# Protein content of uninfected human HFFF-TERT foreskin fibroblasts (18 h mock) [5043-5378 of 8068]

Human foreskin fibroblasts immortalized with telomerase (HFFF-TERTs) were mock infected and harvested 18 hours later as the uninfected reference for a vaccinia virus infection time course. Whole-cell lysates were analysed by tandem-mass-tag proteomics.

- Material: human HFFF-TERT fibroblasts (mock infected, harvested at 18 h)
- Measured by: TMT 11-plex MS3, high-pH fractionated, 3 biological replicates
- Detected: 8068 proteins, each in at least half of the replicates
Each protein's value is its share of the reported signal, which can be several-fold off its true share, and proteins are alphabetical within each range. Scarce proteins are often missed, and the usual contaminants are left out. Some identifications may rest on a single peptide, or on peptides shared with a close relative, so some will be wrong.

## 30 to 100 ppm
ACAD11 (Acyl-CoA dehydrogenase family member 11); ACYP2 (Acylphosphatase-2); ANGPTL2 (Angiopoietin-related protein 2); AP1S2 (AP-1 complex subunit sigma-2); ARF5 (ADP-ribosylation factor 5); ARMH3 (Armadillo-like helical domain-containing protein 3); ATP5F1EP2 (ATP synthase subunit epsilon-like protein, mitochondrial); BMPR2 (Bone morphogenetic protein receptor type-2); C2orf69 (Mitochondrial protein C2orf69); C3orf38 (Uncharacterized protein C3orf38); CASP6 (Caspase-6); CDK4 (Cyclin-dependent kinase 4); CISD1 (CDGSH iron-sulfur domain-containing protein 1); CKAP2L (Cytoskeleton-associated protein 2-like); CPQ (Carboxypeptidase Q).
CRIP1 (Cysteine-rich protein 1); CYB5R4 (Cytochrome b5 reductase 4); DUSP3 (Dual specificity protein phosphatase 3); ETS1 (Protein C-ets-1); EXOSC5 (Exosome complex component RRP46); F2R (Proteinase-activated receptor 1); FIS1 (Mitochondrial fission 1 protein); FLCN (Folliculin); FOXP1 (Forkhead box protein P1); FUCA2 (Plasma alpha-L-fucosidase); FZD6 (Frizzled-6); GOLT1B (Vesicle transport protein GOT1B); HACE1 (E3 ubiquitin-protein ligase HACE1); HAUS6 (HAUS augmin-like complex subunit 6); INTS10 (Integrator complex subunit 10).
IQSEC1 (IQ motif and SEC7 domain-containing protein 1); KCTD15 (BTB/POZ domain-containing protein KCTD15); KIAA0930 (Uncharacterized protein KIAA0930); LAMTOR3 (Ragulator complex protein LAMTOR3); LRP8 (Low-density lipoprotein receptor-related protein 8); MAST2 (Microtubule-associated serine/threonine-protein kinase 2); MED4 (Mediator of RNA polymerase II transcription subunit 4); MGAT2 (Alpha-1,6-mannosyl-glycoprotein 2-beta-N-acetylglucosaminyltransferase); MOCS3 (Adenylyltransferase and sulfurtransferase MOCS3); MRPL57 (Large ribosomal subunit protein mL63); MSRB2 (Methionine-R-sulfoxide reductase B2, mitochondrial); NCOA3 (Nuclear receptor coactivator 3); NIN (Ninein); NUAK1 (NUAK family SNF1-like kinase 1); PDK1 ([Pyruvate dehydrogenase (acetyl-transferring)] kinase isozyme 1, mitochondrial).
PFDN4 (Prefoldin subunit 4); PIEZO1 (Piezo-type mechanosensitive ion channel component 1); PIGG (GPI ethanolamine phosphate transferase 2, catalytic subunit); PLA2G15 (Lysosomal phospholipase A and acyltransferase); PLXNA3 (Plexin-A3); POLE3 (DNA polymerase epsilon subunit 3); PRCP (Lysosomal Pro-X carboxypeptidase); RAB4A (Ras-related protein Rab-4A); RFX5 (DNA-binding protein RFX5); RGPD5 (RANBP2-like and GRIP domain-containing protein 5/6); RP9 (Retinitis pigmentosa 9 protein); SCAPER (S phase cyclin A-associated protein in the endoplasmic reticulum); SENP6 (Sentrin-specific protease 6); SGO2 (Shugoshin 2); SH3BP5L (SH3 domain-binding protein 5-like).
TAF10 (Transcription initiation factor TFIID subunit 10); TAPT1 (Transmembrane anterior posterior transformation protein 1 homolog); TBX3 (T-box transcription factor TBX3); TELO2 (Telomere length regulation protein TEL2 homolog); TMEM9B (Transmembrane protein 9B); TNFAIP2 (Tumor necrosis factor alpha-induced protein 2); TRAF3 (TNF receptor-associated factor 3); TRHDE (Thyrotropin-releasing hormone-degrading ectoenzyme); TRMT10A (tRNA methyltransferase 10 homolog A); TRPS1 (Zinc finger transcription factor Trps1); UPF3A (Regulator of nonsense transcripts 3A); VPS13D (Intermembrane lipid transfer protein VPS13D); ZBTB1 (Zinc finger and BTB domain-containing protein 1).

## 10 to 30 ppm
ABCB10 (ATP-binding cassette sub-family B member 10, mitochondrial); ABCB7 (Iron-sulfur clusters transporter ABCB7, mitochondrial); ABHD11 (sn-1-specific diacylglycerol lipase ABHD11); ACSF3 (Malonate--CoA ligase ACSF3, mitochondrial); ADPGK (ADP-dependent glucokinase); AGO1 (Protein argonaute-1); AGO3 (Protein argonaute-3); AGPAT2 (1-acyl-sn-glycerol-3-phosphate acyltransferase beta); AKAP6 (A-kinase anchor protein 6); AMFR (E3 ubiquitin-protein ligase AMFR).
AMOTL1 (Angiomotin-like protein 1); ANAPC4 (Anaphase-promoting complex subunit 4); ANGPT1 (Angiopoietin-1); ANKRD50 (Ankyrin repeat domain-containing protein 50); APBB1IP (Amyloid beta A4 precursor protein-binding family B member 1-interacting protein); ASAP3 (Arf-GAP with SH3 domain, ANK repeat and PH domain-containing protein 3); ATG4B (Cysteine protease ATG4B); BBS9 (Protein PTHB1); BCL10 (B-cell lymphoma/leukemia 10); BID (BH3-interacting domain death agonist).
BLTP3A (Bridge-like lipid transfer protein family member 3A); BLZF1 (Golgin-45); BRAT1 (Integrator complex assembly factor BRAT1); C19orf25 (UPF0449 protein C19orf25); C19orf47 (Uncharacterized protein C19orf47); C1orf50 (Uncharacterized protein C1orf50); CACUL1 (CDK2-associated and cullin domain-containing protein 1); CAMLG (Guided entry of tail-anchored proteins factor CAMLG); CASP8 (Caspase-8); CAVIN2 (Caveolae-associated protein 2).
CBX6 (Chromobox protein homolog 6); CCDC51 (Mitochondrial potassium channel); CCDC57 (Coiled-coil domain-containing protein 57); CCNK (Cyclin-K); CCNL1 (Cyclin-L1); CCP110 (Centriolar coiled-coil protein of 110 kDa); CD99L2 (CD99 antigen-like protein 2); CDC26 (Anaphase-promoting complex subunit CDC26); CEP128 (Centrosomal protein of 128 kDa); CEP290 (Centrosomal protein of 290 kDa).
CHCHD1 (Small ribosomal subunit protein mS37); CHCHD6 (MICOS complex subunit MIC25); CHFR (E3 ubiquitin-protein ligase CHFR); CHMP6 (Charged multivesicular body protein 6); CLP1 (Polyribonucleotide 5'-hydroxyl-kinase Clp1); COA4 (Cytochrome c oxidase assembly factor 4 homolog, mitochondrial); COA6 (Cytochrome c oxidase assembly factor 6 homolog); COA7 (Cytochrome c oxidase assembly factor 7); COL8A1 (Collagen alpha-1(VIII) chain); COMMD2 (COMM domain-containing protein 2).
COMMD5 (COMM domain-containing protein 5); COMMD7 (COMM domain-containing protein 7); COMMD8 (COMM domain-containing protein 8); CORO1A (Coronin-1A); COX6A1 (Cytochrome c oxidase subunit 6A1, mitochondrial); CUEDC2 (CUE domain-containing protein 2); CUTC (Copper homeostasis protein cutC homolog); DCAF16 (DDB1- and CUL4-associated factor 16); DCTPP1 (dCTP pyrophosphatase 1); DENND2A (DENN domain-containing protein 2A).
DHODH (Dihydroorotate dehydrogenase (quinone), mitochondrial); DHX33 (ATP-dependent RNA helicase DHX33); DKK1 (Dickkopf-related protein 1); DMXL2 (DmX-like protein 2); DNMT3A (DNA (cytosine-5)-methyltransferase 3A); DPF3 (Zinc finger protein DPF3); DPH2 (2-(3-amino-3-carboxypropyl)histidine synthase subunit 2); DSCC1 (Sister chromatid cohesion protein DCC1); E2F4 (Transcription factor E2F4); EMC10 (ER membrane protein complex subunit 10).
ERO1B (ERO1-like protein beta); ETV6 (Transcription factor ETV6); EXOG (Nuclease EXOG, mitochondrial); F3 (Tissue factor); FEZ2 (Fasciculation and elongation protein zeta-2); FNIP1 (Folliculin-interacting protein 1); FOSL2 (Fos-related antigen 2); FOXRED1 (FAD-dependent oxidoreductase domain-containing protein 1); FRMD8 (FERM domain-containing protein 8); GABPB1 (GA-binding protein subunit beta-1).
GALNS (N-acetylgalactosamine-6-sulfatase); GAN (Gigaxonin); GDAP2 (Ganglioside-induced differentiation-associated protein 2); GGA3 (ADP-ribosylation factor-binding protein GGA3); GINM1 (Glycoprotein integral membrane protein 1); GLIPR1 (Glioma pathogenesis-related protein 1); GMPR (GMP reductase 1); GPATCH11 (G patch domain-containing protein 11); GRK6 (G protein-coupled receptor kinase 6); GTF2H2C (General transcription factor IIH subunit 2-like protein).
GYPC (Glycophorin-C); HAUS1 (HAUS augmin-like complex subunit 1); HAUS3 (HAUS augmin-like complex subunit 3); HDDC2 (5'-deoxynucleotidase HDDC2); HDHD2 (Haloacid dehalogenase-like hydrolase domain-containing protein 2); HEG1 (Protein HEG homolog 1); HIRA (Protein HIRA); HLCS (Biotin--protein ligase); IFRD1 (Interferon-related developmental regulator 1); IFT122 (Intraflagellar transport protein 122 homolog).
IFT74 (Intraflagellar transport protein 74 homolog); IGFBP3 (Insulin-like growth factor-binding protein 3); IQSEC2 (IQ motif and SEC7 domain-containing protein 2); ISCU (Iron-sulfur cluster assembly enzyme ISCU); ITGA6 (Integrin alpha-6); JUNB (Transcription factor JunB); KDM5B (Lysine-specific demethylase 5B); KHNYN (Protein KHNYN); LAMTOR2 (Ragulator complex protein LAMTOR2); LBH (Protein LBH).
LCOR (Ligand-dependent corepressor); LGMN (Legumain); LPCAT3 (Lysophospholipid acyltransferase 5); LRCH1 (Leucine-rich repeat and calponin homology domain-containing protein 1); MAPK6 (Mitogen-activated protein kinase 6); MAPK8IP3 (C-Jun-amino-terminal kinase-interacting protein 3); MAST4 (Microtubule-associated serine/threonine-protein kinase 4); MAZ (Myc-associated zinc finger protein); MBNL2 (Muscleblind-like protein 2); MCRS1 (Microspherule protein 1).
MDP1 (Magnesium-dependent phosphatase 1); MED13L (Mediator of RNA polymerase II transcription subunit 13-like); MED20 (Mediator of RNA polymerase II transcription subunit 20); MED25 (Mediator of RNA polymerase II transcription subunit 25); MICOS10 (MICOS complex subunit MIC10); MIEN1 (Migration and invasion enhancer 1); MINDY3 (Ubiquitin carboxyl-terminal hydrolase MINDY-3); MRPL58 (Large ribosomal subunit protein mL62); MRPS21 (Small ribosomal subunit protein bS21m); MTERF4 (Transcription termination factor 4, mitochondrial).
MTFR1L (Mitochondrial fission regulator 1-like); MUC5B (Mucin-5B); NBEAL1 (Neurobeachin-like protein 1); NCOA4 (Nuclear receptor coactivator 4); NDUFB4 (NADH dehydrogenase [ubiquinone] 1 beta subcomplex subunit 4); NEK4 (Serine/threonine-protein kinase Nek4); NEK6 (Serine/threonine-protein kinase Nek6); NFATC2IP (NFATC2-interacting protein); NISCH (Nischarin); NR2C2AP (Nuclear receptor 2C2-associated protein).
NRDE2 (Nuclear exosome regulator NRDE2); NSL1 (Kinetochore-associated protein NSL1 homolog); NSMCE4A (Non-structural maintenance of chromosomes element 4 homolog A); NTM (Neurotrimin); NUDCD2 (NudC domain-containing protein 2); NUDT15 (Nucleotide triphosphate diphosphatase NUDT15); NUMBL (Numb-like protein); ORC3 (Origin recognition complex subunit 3); ORC4 (Origin recognition complex subunit 4); OXTR (Oxytocin receptor).
PAM (Peptidyl-glycine alpha-amidating monooxygenase); PDCD2 (Programmed cell death protein 2); PDCD2L (Programmed cell death protein 2-like); PHF21A (PHD finger protein 21A); PHLDA1 (Pleckstrin homology-like domain family A member 1); PHYH (Phytanoyl-CoA dioxygenase, peroxisomal); PISD (Phosphatidylserine decarboxylase proenzyme, mitochondrial); PLAT (Tissue-type plasminogen activator); PNPO (Pyridoxine-5'-phosphate oxidase); PODXL (Podocalyxin).
POLR2I (DNA-directed RNA polymerase II subunit RPB9); POLR2K (DNA-directed RNA polymerases I, II, and III subunit RPABC4); POMK (Protein O-mannose kinase); POP7 (Ribonuclease P protein subunit p20); POU2F1 (POU domain, class 2, transcription factor 1); PPP1CC (Serine/threonine-protein phosphatase PP1-gamma catalytic subunit); PRDM2 (PR domain zinc finger protein 2); PRPF39 (Pre-mRNA-processing factor 39); PRRX1 (Paired mesoderm homeobox protein 1); PSMG3 (Proteasome assembly chaperone 3).
PTDSS2 (Phosphatidylserine synthase 2); PYCR3 (Pyrroline-5-carboxylate reductase 3); RAB24 (Ras-related protein Rab-24); RAB3A (Ras-related protein Rab-3A); RAB3IL1 (Guanine nucleotide exchange factor for Rab-3A); RBMXL3 (RNA-binding motif protein, X-linked-like-3); RERE (Arginine-glutamic acid dipeptide repeats protein); RNASEH2C (Ribonuclease H2 subunit C); RNASET2 (Ribonuclease T2); RNF169 (E3 ubiquitin-protein ligase RNF169).
RNF2 (E3 ubiquitin-protein ligase RING2); RNF220 (E3 ubiquitin-protein ligase RNF220); RNF34 (E3 ubiquitin-protein ligase RNF34); RPF1 (Ribosome production factor 1); RPP38 (Ribonuclease P protein subunit p38); RPS6KA1 (Ribosomal protein S6 kinase alpha-1); RPS6KC1 (Ribosomal protein S6 kinase delta-1); SAP130 (Histone deacetylase complex subunit SAP130); SCRN3 (Secernin-3); SEC22A (Vesicle-trafficking protein SEC22a).
SECISBP2L (Selenocysteine insertion sequence-binding protein 2-like); SGF29 (SAGA-associated factor 29); SGTB (Small glutamine-rich tetratricopeptide repeat-containing protein beta); SIRT5 (NAD-dependent protein deacylase sirtuin-5, mitochondrial); SLC17A5 (Sialin); SLC27A1 (Long-chain fatty acid transport protein 1); SLC38A1 (Sodium-coupled neutral amino acid symporter 1); SMAD3 (Mothers against decapentaplegic homolog 3); SMPD1 (Sphingomyelin phosphodiesterase); SNTA1 (Alpha-1-syntrophin).
SOWAHC (Ankyrin repeat domain-containing protein SOWAHC); SPG21 (Maspardin); SPPL2A (Signal peptide peptidase-like 2A); SRSF8 (Serine/arginine-rich splicing factor 8); SSR3 (Translocon-associated protein subunit gamma); STAMBPL1 (AMSH-like protease); STRIP2 (Striatin-interacting protein 2); SUOX (Sulfite oxidase, mitochondrial); SYTL4 (Synaptotagmin-like protein 4); TAB2 (TGF-beta-activated kinase 1 and MAP3K7-binding protein 2).
TAF5 (Transcription initiation factor TFIID subunit 5); TANGO6 (Transport and Golgi organization protein 6 homolog); TCAF2 (TRPM8 channel-associated factor 2); TDP2 (Tyrosyl-DNA phosphodiesterase 2); TENT4B (Terminal nucleotidyltransferase 4B); TFAP2A (Transcription factor AP-2-alpha); TFCP2 (Alpha-globin transcription factor CP2); TGFB1 (Transforming growth factor beta-1 proprotein); TIPIN (TIMELESS-interacting protein); TMEM120A (Transmembrane protein 120A).
TMEM59 (Transmembrane protein 59); TMEM87A (Transmembrane protein 87A); TNFRSF11B (Tumor necrosis factor receptor superfamily member 11B); TNIP1 (TNFAIP3-interacting protein 1); TP53RK (EKC/KEOPS complex subunit TP53RK); TPBG (Trophoblast glycoprotein); TPD52L1 (Tumor protein D53); TPP1 (Tripeptidyl-peptidase 1); TPRG1L (Tumor protein p63-regulated gene 1-like protein); TRA2A (Transformer-2 protein homolog alpha).
TRAF7 (E3 ubiquitin-protein ligase TRAF7); TRAPPC5 (Trafficking protein particle complex subunit 5); TRAPPC6B (Trafficking protein particle complex subunit 6B); TRMT11 (tRNA (guanine(10)-N(2))-methyltransferase TRMT11); TRPM7 (Transient receptor potential cation channel subfamily M member 7); TSEN2 (tRNA-splicing endonuclease subunit Sen2); TSPAN5 (Tetraspanin-5); TUBGCP4 (Gamma-tubulin complex component 4); TUT1 (Speckle targeted PIP5K1A-regulated poly(A) polymerase); TXN2 (Thioredoxin, mitochondrial).
UBE2D3 (Ubiquitin-conjugating enzyme E2 D3); UBE2F (NEDD8-conjugating enzyme UBE2F); UCKL1 (Uridine-cytidine kinase-like 1); UNC119 (Protein unc-119 homolog A); UNC119B (Protein unc-119 homolog B); USP22 (Ubiquitin carboxyl-terminal hydrolase 22); USP3 (Ubiquitin carboxyl-terminal hydrolase 3); VTI1B (Vesicle transport through interaction with t-SNAREs homolog 1B); WASF1 (Actin-binding protein WASF1); WDR35 (WD repeat-containing protein 35).
WDR37 (WD repeat-containing protein 37); WDR45B (WD repeat domain phosphoinositide-interacting protein 3); ZBTB7A (Zinc finger and BTB domain-containing protein 7A); ZFAND6 (AN1-type zinc finger protein 6); ZFYVE21 (Zinc finger FYVE domain-containing protein 21); ZKSCAN1 (Zinc finger protein with KRAB and SCAN domains 1); ZNF280C (Zinc finger protein 280C); ZNF346 (Zinc finger protein 346); ZNF503 (Zinc finger protein 503); ZNF579 (Zinc finger protein 579).
ZNF618 (Zinc finger protein 618); ZNF787 (Zinc finger protein 787); ZZZ3 (ZZ-type zinc finger-containing protein 3).